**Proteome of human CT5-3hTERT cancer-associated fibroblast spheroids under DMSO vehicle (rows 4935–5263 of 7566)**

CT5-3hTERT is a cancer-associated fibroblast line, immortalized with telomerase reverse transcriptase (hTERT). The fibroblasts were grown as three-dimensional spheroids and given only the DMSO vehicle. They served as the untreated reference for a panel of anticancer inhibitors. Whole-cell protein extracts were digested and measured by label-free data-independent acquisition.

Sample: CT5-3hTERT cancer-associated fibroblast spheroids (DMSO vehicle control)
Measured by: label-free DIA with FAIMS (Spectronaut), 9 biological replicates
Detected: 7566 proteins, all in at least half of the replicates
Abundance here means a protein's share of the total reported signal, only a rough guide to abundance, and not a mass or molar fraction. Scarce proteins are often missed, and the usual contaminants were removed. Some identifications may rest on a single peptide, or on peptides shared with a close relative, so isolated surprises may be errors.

| gene | protein id | name | share (ppm) |
| --- | --- | --- | --- |
| THAP11 | Q96EK4 | THAP domain-containing protein 11 | 8 |
| ATP11A | P98196 | Phospholipid-transporting ATPase IH | 8 |
| CYB561D2 | O14569 | Transmembrane reductase CYB561D2 | 8 |
| PDSS2 | Q86YH6 | All trans-polyprenyl-diphosphate synthase PDSS2 | 8 |
| NUDT14 | O95848 | Uridine diphosphate glucose pyrophosphatase NUDT14 | 8 |
| CCDC9B | Q6ZUT6 | Coiled-coil domain-containing protein 9B | 8 |
| PLA2G15 | Q8NCC3 | Lysosomal phospholipase A and acyltransferase | 8 |
| TTI1 | O43156 | TELO2-interacting protein 1 homolog | 8 |
| FCGRT | P55899 | IgG receptor FcRn large subunit p51 | 8 |
| PCIF1 | Q9H4Z3 | mRNA (2'-O-methyladenosine-N(6)-)-methyltransferase | 8 |
| SMARCAD1 | Q9H4L7 | SWI/SNF-related matrix-associated actin-dependent regulator of chromatin subfamily A containing DEAD/H box 1 | 7.9 |
| HSP90AB3P | Q58FF7 | Putative heat shock protein HSP 90-beta-3 | 7.9 |
| DPYSL4 | O14531 | Dihydropyrimidinase-related protein 4 | 7.9 |
| UPRT | Q96BW1 | Uracil phosphoribosyltransferase homolog | 7.9 |
| ELP4 | Q96EB1 | Elongator complex protein 4 | 7.9 |
| B3GALT6 | Q96L58 | Beta-1,3-galactosyltransferase 6 | 7.9 |
| KDM5C | P41229 | Lysine-specific demethylase 5C | 7.9 |
| FAM118B | Q9BPY3 | Protein FAM118B | 7.9 |
| SHC4 | Q6S5L8 | SHC-transforming protein 4 | 7.9 |
| DNAJB5 | O75953 | DnaJ homolog subfamily B member 5 | 7.9 |
| METTL2B | Q6P1Q9 | tRNA N(3)-cytidine methyltransferase METTL2B | 7.9 |
| WDR70 | Q9NW82 | WD repeat-containing protein 70 | 7.9 |
| PRCC | Q92733 | Proline-rich protein PRCC | 7.9 |
| GPCPD1 | Q9NPB8 | Glycerophosphocholine phosphodiesterase GPCPD1 | 7.9 |
| GMEB2 | Q9UKD1 | Glucocorticoid modulatory element-binding protein 2 | 7.9 |
| MIF4GD | A9UHW6 | MIF4G domain-containing protein | 7.9 |
| PCDHGA10 | Q9Y5H3 | Protocadherin gamma-A10 | 7.9 |
| PKP1 | Q13835 | Plakophilin-1 | 7.9 |
| SMG5 | Q9UPR3 | Nonsense-mediated mRNA decay factor SMG5 | 7.9 |
| SLC9A6 | Q92581 | Sodium/hydrogen exchanger 6 | 7.9 |
| CTSH | P09668 | Pro-cathepsin H | 7.9 |
| STK10 | O94804 | Serine/threonine-protein kinase 10 | 7.9 |
| PAQR5 | Q9NXK6 | Membrane progestin receptor gamma | 7.8 |
| SCAF11 | Q99590 | Protein SCAF11 | 7.8 |
| MALT1 | Q9UDY8 | Mucosa-associated lymphoid tissue lymphoma translocation protein 1 | 7.8 |
| PARP9 | Q8IXQ6 | Protein mono-ADP-ribosyltransferase PARP9 | 7.8 |
| JAGN1 | Q8N5M9 | Protein jagunal homolog 1 | 7.8 |
| POLR2H | P52434 | DNA-directed RNA polymerases I, II, and III subunit RPABC3 | 7.8 |
| TMEM47 | Q9BQJ4 | Transmembrane protein 47 | 7.8 |
| CNNM3 | Q8NE01 | Metal transporter CNNM3 | 7.8 |
| CERT1 | Q9Y5P4 | Ceramide transfer protein | 7.8 |
| MADD | Q8WXG6 | MAP kinase-activating death domain protein | 7.8 |
| NCOA4 | Q13772 | Nuclear receptor coactivator 4 | 7.8 |
| CCPG1 | Q9ULG6 | Cell cycle progression protein 1 | 7.8 |
| SCD5 | Q86SK9 | Stearoyl-CoA desaturase 5 | 7.8 |
| PTER | Q96BW5 | N-acetyltaurine hydrolase | 7.8 |
| UBIAD1 | Q9Y5Z9 | UbiA prenyltransferase domain-containing protein 1 | 7.8 |
| KIAA1143 | Q96AT1 | Uncharacterized protein KIAA1143 | 7.8 |
| MYD88 | Q99836 | Myeloid differentiation primary response protein MyD88 | 7.8 |
| POMK | Q9H5K3 | Protein O-mannose kinase | 7.8 |
| MUL1 | Q969V5 | Mitochondrial ubiquitin ligase activator of NFKB 1 | 7.8 |
| RABGGTB | P53611 | Geranylgeranyl transferase type-2 subunit beta | 7.8 |
| AKAP11 | Q9UKA4 | A-kinase anchor protein 11 | 7.8 |
| XPO6 | Q96QU8 | Exportin-6 | 7.8 |
| TRAFD1 | O14545 | TRAF-type zinc finger domain-containing protein 1 | 7.8 |
| DNASE1L1 | P49184 | Deoxyribonuclease-1-like 1 | 7.8 |
| COQ10B | Q9H8M1 | Coenzyme Q-binding protein COQ10 homolog B, mitochondrial | 7.8 |
| CTCF | P49711 | Transcriptional repressor CTCF | 7.8 |
| ADCK1 | Q86TW2 | AarF domain-containing protein kinase 1 | 7.8 |
| ATP13A3 | Q9H7F0 | Polyamine-transporting ATPase 13A3 | 7.8 |
| PANK2 | Q9BZ23 | Pantothenate kinase 2, mitochondrial | 7.8 |
| PPP4R3B | Q5MIZ7 | Serine/threonine-protein phosphatase 4 regulatory subunit 3B | 7.8 |
| DENND1A | Q8TEH3 | DENN domain-containing protein 1A | 7.7 |
| CREBBP | Q92793 | CREB-binding protein | 7.7 |
| IFIT5 | Q13325 | Interferon-induced protein with tetratricopeptide repeats 5 | 7.7 |
| LRIG1 | Q96JA1 | Leucine-rich repeats and immunoglobulin-like domains protein 1 | 7.7 |
| CYB5R4 | Q7L1T6 | Cytochrome b5 reductase 4 | 7.7 |
| NR2C2 | P49116 | Nuclear receptor subfamily 2 group C member 2 | 7.7 |
| C1QTNF5 | Q9BXJ0 | Complement C1q tumor necrosis factor-related protein 5 | 7.7 |
| YPEL5 | P62699 | Protein yippee-like 5 | 7.7 |
| IPO11 | Q9UI26 | Importin-11 | 7.7 |
| RPUSD2 | Q8IZ73 | Pseudouridylate synthase RPUSD2 | 7.7 |
| PTPN2 | P17706 | Tyrosine-protein phosphatase non-receptor type 2 | 7.7 |
| TMEM35B | Q8NCS4 | Transmembrane protein 35B | 7.7 |
| HMCES | Q96FZ2 | Abasic site processing protein HMCES | 7.7 |
| WRAP53 | Q9BUR4 | Telomerase Cajal body protein 1 | 7.7 |
| DHX37 | Q8IY37 | Probable ATP-dependent RNA helicase DHX37 | 7.7 |
| APLP2 | Q06481 | Amyloid beta precursor like protein 2 | 7.7 |
| BNIP2 | Q12982 | BCL2/adenovirus E1B 19 kDa protein-interacting protein 2 | 7.7 |
| UBR7 | Q8N806 | Putative E3 ubiquitin-protein ligase UBR7 | 7.7 |
| SNAPIN | O95295 | SNARE-associated protein Snapin | 7.7 |
| STK11IP | Q8N1F8 | Serine/threonine-protein kinase 11-interacting protein | 7.7 |
| CDK12 | Q9NYV4 | Cyclin-dependent kinase 12 | 7.7 |
| SIDT2 | Q8NBJ9 | SID1 transmembrane family member 2 | 7.7 |
| ZNF622 | Q969S3 | Cytoplasmic 60S subunit biogenesis factor ZNF622 | 7.6 |
| REXO4 | Q9GZR2 | RNA exonuclease 4 | 7.6 |
| UBQLN2 | Q9UHD9 | Ubiquilin-2 | 7.6 |
| CDK17 | Q00537 | Cyclin-dependent kinase 17 | 7.6 |
| PSMG3 | Q9BT73 | Proteasome assembly chaperone 3 | 7.6 |
| TDRD3 | Q9H7E2 | Tudor domain-containing protein 3 | 7.6 |
| NOMO3/NOMO2 | P69849 | BOS complex subunit NOMO3 | 7.6 |
| ENSEMBL:ENSBTAP00000037665 | ENSEMBL:ENSBTAP00000037665 | taurus) similar to Pregnancy zone protein, partial | 7.6 |
| SIRT1 | Q96EB6 | NAD-dependent protein deacetylase sirtuin-1 | 7.6 |
| BCL9L | Q86UU0 | B-cell CLL/lymphoma 9-like protein | 7.6 |
| MPPE1 | Q53F39 | Metallophosphoesterase 1 | 7.6 |
| PDK2 | Q15119 | [Pyruvate dehydrogenase (acetyl-transferring)] kinase isozyme 2, mitochondrial | 7.6 |
| BCKDHB | P21953 | 2-oxoisovalerate dehydrogenase subunit beta, mitochondrial | 7.6 |
| RALGPS2 | Q86X27 | Ras-specific guanine nucleotide-releasing factor RalGPS2 | 7.6 |
| ATM | Q13315 | Serine-protein kinase ATM | 7.6 |
| COX16 | Q9P0S2 | Cytochrome c oxidase assembly protein COX16 homolog, mitochondrial | 7.6 |
| NME6 | O75414 | Nucleoside diphosphate kinase 6 | 7.6 |
| AGPAT5 | Q9NUQ2 | 1-acyl-sn-glycerol-3-phosphate acyltransferase epsilon | 7.6 |
| SETMAR | Q53H47 | Histone-lysine N-methyltransferase SETMAR | 7.6 |
| PAK4 | O96013 | Serine/threonine-protein kinase PAK 4 | 7.5 |
| LIX1L | Q8IVB5 | LIX1-like protein | 7.5 |
| ATRX | P46100 | Transcriptional regulator ATRX | 7.5 |
| CLK3 | P49761 | Dual specificity protein kinase CLK3 | 7.5 |
| PCBD2 | Q9H0N5 | Pterin-4-alpha-carbinolamine dehydratase 2 | 7.5 |
| SNX15 | Q9NRS6 | Sorting nexin-15 | 7.5 |
| TDRD7 | Q8NHU6 | Tudor domain-containing protein 7 | 7.5 |
| SEC61A2 | Q9H9S3 | Protein transport protein Sec61 subunit alpha isoform 2 | 7.5 |
| LSM1 | O15116 | U6 snRNA-associated Sm-like protein LSm1 | 7.5 |
| GPR176 | Q14439 | G-protein coupled receptor 176 | 7.5 |
| RAB3GAP1 | Q15042 | Rab3 GTPase-activating protein catalytic subunit | 7.5 |
| DCP1B | Q8IZD4 | mRNA-decapping enzyme 1B | 7.5 |
| LPCAT4 | Q643R3 | Lysophospholipid acyltransferase LPCAT4 | 7.5 |
| CYLD | Q9NQC7 | Ubiquitin carboxyl-terminal hydrolase CYLD | 7.5 |
| EMSY | Q7Z589 | BRCA2-interacting transcriptional repressor EMSY | 7.5 |
| NFYC | Q13952 | Nuclear transcription factor Y subunit gamma | 7.5 |
| PTS | Q03393 | 6-pyruvoyl tetrahydrobiopterin synthase | 7.5 |
| TUSC3 | Q13454 | Dolichyl-diphosphooligosaccharide--protein glycosyltransferase subunit TUSC3 | 7.5 |
| SPARC | P09486 | SPARC | 7.5 |
| CROCC | Q5TZA2 | Rootletin | 7.5 |
| MSMO1 | Q15800 | Methylsterol monooxygenase 1 | 7.5 |
| TSR1 | Q2NL82 | Pre-rRNA-processing protein TSR1 homolog | 7.5 |
| CASP9 | P55211 | Caspase-9 | 7.5 |
| MRAS | O14807 | Ras-related protein M-Ras | 7.5 |
| GTF2E1 | P29083 | General transcription factor IIE subunit 1 | 7.5 |
| OSBPL11 | Q9BXB4 | Oxysterol-binding protein-related protein 11 | 7.5 |
| XPR1 | Q9UBH6 | Solute carrier family 53 member 1 | 7.5 |
| ABCA6 | Q8N139 | ATP-binding cassette sub-family A member 6 | 7.5 |
| XPO4 | Q9C0E2 | Exportin-4 | 7.4 |
| CLEC16A | Q2KHT3 | Protein CLEC16A | 7.4 |
| ANKRD44 | Q8N8A2 | Serine/threonine-protein phosphatase 6 regulatory ankyrin repeat subunit B | 7.4 |
| GCC1 | Q96CN9 | GRIP and coiled-coil domain-containing protein 1 | 7.4 |
| BAZ1A | Q9NRL2 | Bromodomain adjacent to zinc finger domain protein 1A | 7.4 |
| SLC29A3 | Q9BZD2 | Equilibrative nucleoside transporter 3 | 7.4 |
| RIF1 | Q5UIP0 | Telomere-associated protein RIF1 | 7.4 |
| CNN1 | P51911 | Calponin-1 | 7.4 |
| DHPS | P49366 | Deoxyhypusine synthase | 7.4 |
| SPAST | Q9UBP0 | Spastin | 7.4 |
| LEO1 | Q8WVC0 | RNA polymerase-associated protein LEO1 | 7.4 |
| AP4S1 | Q9Y587 | AP-4 complex subunit sigma-1 | 7.4 |
| PRKD1 | Q15139 | Serine/threonine-protein kinase D1 | 7.4 |
| FCF1 | Q9Y324 | rRNA-processing protein FCF1 homolog | 7.4 |
| DTD2 | Q96FN9 | D-aminoacyl-tRNA deacylase 2 | 7.4 |
| PPP2R2D | Q66LE6 | Serine/threonine-protein phosphatase 2A 55 kDa regulatory subunit B delta isoform | 7.4 |
| PAPPA | Q13219 | Pappalysin-1 | 7.4 |
| PFDN6 | O15212 | Prefoldin subunit 6 | 7.4 |
| TBCK | Q8TEA7 | TBC domain-containing protein kinase-like protein | 7.3 |
| TAF1 | P21675 | Transcription initiation factor TFIID subunit 1 | 7.3 |
| ENSEMBL:ENSBTAP00000024462 | ENSEMBL:ENSBTAP00000024462 | taurus) 47 kDa protein | 7.3 |
| SDC3 | O75056 | Syndecan-3 | 7.3 |
| NDUFAF1 | Q9Y375 | Complex I intermediate-associated protein 30, mitochondrial | 7.3 |
| LRWD1 | Q9UFC0 | Leucine-rich repeat and WD repeat-containing protein 1 | 7.3 |
| TSPAN15 | O95858 | Tetraspanin-15 | 7.3 |
| FBXO30 | Q8TB52 | F-box only protein 30 | 7.3 |
| GOLGA1 | Q92805 | Golgin subfamily A member 1 | 7.3 |
| NUDT16L1 | Q9BRJ7 | Tudor-interacting repair regulator protein | 7.3 |
| REPS1 | Q96D71 | RalBP1-associated Eps domain-containing protein 1 | 7.3 |
| MFAP4 | P55083 | Microfibril-associated glycoprotein 4 | 7.3 |
| ABCC3 | O15438 | ATP-binding cassette sub-family C member 3 | 7.3 |
| LZIC | Q8WZA0 | Protein LZIC | 7.3 |
| PRPF39 | Q86UA1 | Pre-mRNA-processing factor 39 | 7.3 |
| NAA20 | P61599 | N-alpha-acetyltransferase 20 | 7.3 |
| ZNF787 | Q6DD87 | Zinc finger protein 787 | 7.3 |
| TRAF3IP2 | O43734 | E3 ubiquitin ligase TRAF3IP2 | 7.3 |
| MTO1 | Q9Y2Z2 | 5-taurinomethyluridine-[tRNA] synthase subunit MTO1, mitochondrial | 7.3 |
| STARD7 | Q9NQZ5 | StAR-related lipid transfer protein 7, mitochondrial | 7.3 |
| LYRM4 | Q9HD34 | LYR motif-containing protein 4 | 7.3 |
| STIM2 | Q9P246 | Stromal interaction molecule 2 | 7.3 |
| DTNB | O60941 | Dystrobrevin beta | 7.3 |
| ADAMTSL4 | Q6UY14 | ADAMTS-like protein 4 | 7.3 |
| WDR45 | Q9Y484 | WD repeat domain phosphoinositide-interacting protein 4 | 7.3 |
| TMEM254 | Q8TBM7 | Transmembrane protein 254 | 7.3 |
| FOXP4 | Q8IVH2 | Forkhead box protein P4 | 7.2 |
| FNIP1 | Q8TF40 | Folliculin-interacting protein 1 | 7.2 |
| TXLNG | Q9NUQ3 | Gamma-taxilin | 7.2 |
| TNFAIP8L3 | Q5GJ75 | Tumor necrosis factor alpha-induced protein 8-like protein 3 | 7.2 |
| B4GALT7 | Q9UBV7 | Beta-1,4-galactosyltransferase 7 | 7.2 |
| ZNF511 | Q8NB15 | Zinc finger protein 511 | 7.2 |
| SMAD1 | Q15797 | Mothers against decapentaplegic homolog 1 | 7.2 |
| AGPAT4 | Q9NRZ5 | 1-acyl-sn-glycerol-3-phosphate acyltransferase delta | 7.2 |
| ASF1A | Q9Y294 | Histone chaperone ASF1A | 7.2 |
| INPP5K | Q9BT40 | Inositol polyphosphate 5-phosphatase K | 7.2 |
| PSME3IP1 | Q9GZU8 | PSME3-interacting protein | 7.2 |
| GFOD2 | Q3B7J2 | Glucose-fructose oxidoreductase domain-containing protein 2 | 7.2 |
| NFYA | P23511 | Nuclear transcription factor Y subunit alpha | 7.2 |
| COLEC12 | Q5KU26 | Collectin-12 | 7.2 |
| NXT2 | Q9NPJ8 | NTF2-related export protein 2 | 7.2 |
| ZNHIT2 | Q9UHR6 | Zinc finger HIT domain-containing protein 2 | 7.2 |
| INHBA | P08476 | Inhibin beta A chain | 7.2 |
| PPIE | Q9UNP9 | Peptidyl-prolyl cis-trans isomerase E | 7.2 |
| SPRY4 | Q9C004 | Protein sprouty homolog 4 | 7.2 |
| SORBS2 | O94875 | Sorbin and SH3 domain-containing protein 2 | 7.2 |
| DHX32 | Q7L7V1 | Putative pre-mRNA-splicing factor ATP-dependent RNA helicase DHX32 | 7.2 |
| TMEM186 | Q96B77 | Transmembrane protein 186 | 7.2 |
| PIGO | Q8TEQ8 | GPI ethanolamine phosphate transferase 3, catalytic subunit | 7.2 |
| ZNF281 | Q9Y2X9 | Zinc finger protein 281 | 7.2 |
| GRK6 | P43250 | G protein-coupled receptor kinase 6 | 7.2 |
| CDK5RAP1 | Q96SZ6 | Mitochondrial tRNA methylthiotransferase CDK5RAP1 | 7.2 |
| PEX1 | O43933 | Peroxisomal ATPase PEX1 | 7.1 |
| RASSF8 | Q8NHQ8 | Ras association domain-containing protein 8 | 7.1 |
| SLC41A3 | Q96GZ6 | Solute carrier family 41 member 3 | 7.1 |
| MITF | O75030 | Microphthalmia-associated transcription factor | 7.1 |
| SGIP1 | Q9BQI5 | SH3-containing GRB2-like protein 3-interacting protein 1 | 7.1 |
| GCC2 | Q8IWJ2 | GRIP and coiled-coil domain-containing protein 2 | 7.1 |
| BID | P55957 | BH3-interacting domain death agonist | 7.1 |
| CHMP4A | Q9BY43 | Charged multivesicular body protein 4a | 7.1 |
| ELANE | P08246 | Neutrophil elastase | 7.1 |
| GUCY1A1 | Q02108 | Guanylate cyclase soluble subunit alpha-1 | 7.1 |
| SLC27A1 | Q6PCB7 | Long-chain fatty acid transport protein 1 | 7.1 |
| MAZ | P56270 | Myc-associated zinc finger protein | 7.1 |
| TBL1XR1 | Q9BZK7 | F-box-like/WD repeat-containing protein TBL1XR1 | 7.1 |
| WWP2 | O00308 | NEDD4-like E3 ubiquitin-protein ligase WWP2 | 7.1 |
| PCF11 | O94913 | Pre-mRNA cleavage complex 2 protein Pcf11 | 7.1 |
| RNF170 | Q96K19 | E3 ubiquitin-protein ligase RNF170 | 7.1 |
| CD99 | P14209 | CD99 antigen | 7.1 |
| S100A4 | P26447 | Protein S100-A4 | 7.1 |
| C1orf198 | Q9H425 | Uncharacterized protein C1orf198 | 7.1 |
| RANBP10 | Q6VN20 | Ran-binding protein 10 | 7.1 |
| TRUB2 | O95900 | Pseudouridylate synthase TRUB2, mitochondrial | 7.1 |
| MARCHF5 | Q9NX47 | E3 ubiquitin-protein ligase MARCHF5 | 7.1 |
| TECPR1 | Q7Z6L1 | Tectonin beta-propeller repeat-containing protein 1 | 7.1 |
| RBMS2 | Q15434 | RNA-binding motif, single-stranded-interacting protein 2 | 7.1 |
| RAB3D | O95716 | Ras-related protein Rab-3D | 7.1 |
| PHYKPL | Q8IUZ5 | 5-phosphohydroxy-L-lysine phospho-lyase | 7.1 |
| RPLP1 | P05386 | Large ribosomal subunit protein P1 | 7.1 |
| NR2C2AP | Q86WQ0 | Nuclear receptor 2C2-associated protein | 7.1 |
| HINT2 | Q9BX68 | Adenosine 5'-monophosphoramidase HINT2 | 7 |
| DHTKD1 | Q96HY7 | 2-oxoadipate dehydrogenase complex component E1 | 7 |
| PLXNA1 | Q9UIW2 | Plexin-A1 | 7 |
| USP11 | P51784 | Ubiquitin carboxyl-terminal hydrolase 11 | 7 |
| ACTR8 | Q9H981 | Actin-related protein 8 | 7 |
| MARS2 | Q96GW9 | Methionine--tRNA ligase, mitochondrial | 7 |
| MRPL12 | P52815 | Large ribosomal subunit protein bL12m | 7 |
| SIRPA | P78324 | Tyrosine-protein phosphatase non-receptor type substrate 1 | 7 |
| TAX1BP1 | Q86VP1 | Tax1-binding protein 1 | 7 |
| CRTC3 | Q6UUV7 | CREB-regulated transcription coactivator 3 | 7 |
| P4HTM | Q9NXG6 | Transmembrane prolyl 4-hydroxylase | 7 |
| CYTH2 | Q99418 | Cytohesin-2 | 7 |
| PCDHGB7 | Q9Y5F8 | Protocadherin gamma-B7 | 7 |
| CLPP | Q16740 | ATP-dependent Clp protease proteolytic subunit, mitochondrial | 7 |
| PUM2 | Q8TB72 | Pumilio homolog 2 | 7 |
| RNASEH2C | Q8TDP1 | Ribonuclease H2 subunit C | 7 |
| PAF1 | Q8N7H5 | RNA polymerase II-associated factor 1 homolog | 7 |
| NUDT1 | P36639 | Oxidized purine nucleoside triphosphate hydrolase | 7 |
| SZT2 | Q5T011 | KICSTOR complex protein SZT2 | 7 |
| CFAP97 | Q9P2B7 | Cilia- and flagella-associated protein 97 | 6.9 |
| TEFM | Q96QE5 | Transcription elongation factor, mitochondrial | 6.9 |
| MAF1 | Q9H063 | Repressor of RNA polymerase III transcription MAF1 homolog | 6.9 |
| RNF123 | Q5XPI4 | E3 ubiquitin-protein ligase RNF123 | 6.9 |
| PEX5 | P50542 | Peroxisomal targeting signal 1 receptor | 6.9 |
| COMMD7 | Q86VX2 | COMM domain-containing protein 7 | 6.9 |
| YIPF6 | Q96EC8 | Protein YIPF6 | 6.9 |
| PCMTD1 | Q96MG8 | Protein-L-isoaspartate O-methyltransferase domain-containing protein 1 | 6.9 |
| DLGAP4 | Q9Y2H0 | Disks large-associated protein 4 | 6.9 |
| FAM3A | P98173 | Protein FAM3A | 6.9 |
| MTRR | Q9UBK8 | Methionine synthase reductase | 6.9 |
| MKLN1 | Q9UL63 | Muskelin | 6.9 |
| PHACTR2 | O75167 | Phosphatase and actin regulator 2 | 6.9 |
| TAF5L | O75529 | TAF5-like RNA polymerase II p300/CBP-associated factor-associated factor 65 kDa subunit 5L | 6.9 |
| ARFIP2 | P53365 | Arfaptin-2 | 6.9 |
| GET4 | Q7L5D6 | Golgi to ER traffic protein 4 homolog | 6.9 |
| ZNF318 | Q5VUA4 | Zinc finger protein 318 | 6.9 |
| ORC5 | O43913 | Origin recognition complex subunit 5 | 6.8 |
| NME7 | Q9Y5B8 | Nucleoside diphosphate kinase homolog 7 | 6.8 |
| D2HGDH | Q8N465 | D-2-hydroxyglutarate dehydrogenase, mitochondrial | 6.8 |
| POLR3F | Q9H1D9 | DNA-directed RNA polymerase III subunit RPC6 | 6.8 |
| STRBP | Q96SI9 | Spermatid perinuclear RNA-binding protein | 6.8 |
| SDHD | O14521 | Succinate dehydrogenase [ubiquinone] cytochrome b small subunit, mitochondrial | 6.8 |
| RB1CC1 | Q8TDY2 | RB1-inducible coiled-coil protein 1 | 6.8 |
| MANBAL | Q9NQG1 | Protein MANBAL | 6.8 |
| DDA1 | Q9BW61 | DET1- and DDB1-associated protein 1 | 6.8 |
| NEPRO | Q6NW34 | Nucleolus and neural progenitor protein | 6.8 |
| TLE4 | Q04727 | Transducin-like enhancer protein 4 | 6.8 |
| TXNIP | Q9H3M7 | Thioredoxin-interacting protein | 6.8 |
| TMPPE | Q6ZT21 | Transmembrane protein with metallophosphoesterase domain | 6.8 |
| THEM4 | Q5T1C6 | Acyl-coenzyme A thioesterase THEM4 | 6.8 |
| KIF3B | O15066 | Kinesin-like protein KIF3B | 6.8 |
| GREM1 | O60565 | Gremlin-1 | 6.8 |
| OCIAD2 | Q56VL3 | OCIA domain-containing protein 2 | 6.8 |
| MED15 | Q96RN5 | Mediator of RNA polymerase II transcription subunit 15 | 6.8 |
| NR2F2 | P24468 | COUP transcription factor 2 | 6.8 |
| SDC2 | P34741 | Syndecan-2 | 6.8 |
| PTPMT1 | Q8WUK0 | Phosphatidylglycerophosphatase and protein-tyrosine phosphatase 1 | 6.8 |
| MASP1 | P48740 | Mannan-binding lectin serine protease 1 | 6.8 |
| KLHL11 | Q9NVR0 | Kelch-like protein 11 | 6.8 |
| COQ5 | Q5HYK3 | 2-methoxy-6-polyprenyl-1,4-benzoquinol methylase, mitochondrial | 6.8 |
| AFG1L | Q8WV93 | AFG1-like ATPase | 6.7 |
| SH3D19 | Q5HYK7 | SH3 domain-containing protein 19 | 6.7 |
| PPP3CC | P48454 | Serine/threonine-protein phosphatase 2B catalytic subunit gamma isoform | 6.7 |
| VAMP4 | O75379 | Vesicle-associated membrane protein 4 | 6.7 |
| HERC1 | Q15751 | Probable E3 ubiquitin-protein ligase HERC1 | 6.7 |
| RRM2 | P31350 | Ribonucleoside-diphosphate reductase subunit M2 | 6.7 |
| SIN3B | O75182 | Paired amphipathic helix protein Sin3b | 6.7 |
| ERCC6 | P0DP91 | Chimeric ERCC6-PGBD3 protein | 6.7 |
| ELOA | Q14241 | Elongin-A | 6.7 |
| APOBEC3F | Q8IUX4 | DNA dC->dU-editing enzyme APOBEC-3F | 6.7 |
| RNF126 | Q9BV68 | E3 ubiquitin-protein ligase RNF126 | 6.7 |
| SLC7A5 | Q01650 | Large neutral amino acids transporter small subunit 1 | 6.7 |
| EFEMP1 | Q12805 | EGF-containing fibulin-like extracellular matrix protein 1 | 6.7 |
| SMAD5 | Q99717 | Mothers against decapentaplegic homolog 5 | 6.7 |
| JMJD8 | Q96S16 | JmjC domain-containing protein 8 | 6.7 |
| PAFAH2 | Q99487 | Platelet-activating factor acetylhydrolase 2, cytoplasmic | 6.7 |
| APOL1 | O14791 | Apolipoprotein L1 | 6.7 |
| WDHD1 | O75717 | WD repeat and HMG-box DNA-binding protein 1 | 6.7 |
| EHMT1 | Q9H9B1 | Histone-lysine N-methyltransferase EHMT1 | 6.7 |
| EIF1AD | Q8N9N8 | Probable RNA-binding protein EIF1AD | 6.7 |
| CD58 | P19256 | Lymphocyte function-associated antigen 3 | 6.7 |
| SIK3 | Q9Y2K2 | Serine/threonine-protein kinase SIK3 | 6.7 |
| BLTP3B | A0JNW5 | Bridge-like lipid transfer protein family member 3B | 6.7 |
| RPAP1 | Q9BWH6 | RNA polymerase II-associated protein 1 | 6.7 |
| SERINC3 | Q13530 | Serine incorporator 3 | 6.7 |
| SUZ12 | Q15022 | Polycomb protein SUZ12 | 6.7 |
| MAP7D3 | Q8IWC1 | MAP7 domain-containing protein 3 | 6.7 |
| CDC42EP4 | Q9H3Q1 | Cdc42 effector protein 4 | 6.7 |
| UBP1 | Q9NZI7 | Upstream-binding protein 1 | 6.7 |
| LY96 | Q9Y6Y9 | Lymphocyte antigen 96 | 6.6 |
| POSTN | Q15063 | Periostin | 6.6 |
| YEATS4 | O95619 | YEATS domain-containing protein 4 | 6.6 |
| PITPNM2 | Q9BZ72 | Membrane-associated phosphatidylinositol transfer protein 2 | 6.6 |
| DCAF6 | Q58WW2 | DDB1- and CUL4-associated factor 6 | 6.6 |
| CCDC166 | P0CW27 | Coiled-coil domain-containing protein 166 | 6.6 |
| NAGPA | Q9UK23 | N-acetylglucosamine-1-phosphodiester alpha-N-acetylglucosaminidase | 6.6 |
| SLC25A44 | Q96H78 | Solute carrier family 25 member 44 | 6.6 |
| PAAF1 | Q9BRP4 | Proteasomal ATPase-associated factor 1 | 6.6 |
| RIN2 | Q8WYP3 | Ras and Rab interactor 2 | 6.6 |
| UNC50 | Q53HI1 | Protein unc-50 homolog | 6.6 |